**Chlorocebus sabaeus TMF1 (TATA element modulatory factor 1)**

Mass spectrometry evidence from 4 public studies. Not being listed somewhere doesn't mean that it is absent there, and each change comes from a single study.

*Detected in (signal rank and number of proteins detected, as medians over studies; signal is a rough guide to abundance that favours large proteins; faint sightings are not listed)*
* Vero E6 cells: rank 2300 of 5100 (2 studies, 2200 to 2400)
* Vero E6 cells (Chlorocebus sabaeus with Severe acute respiratory syndrome coronavirus 2): rank 2500 of 4400 (3 studies, 2300 to 3000)
* COS-7 cells: rank 4400 of 7900 (1 study)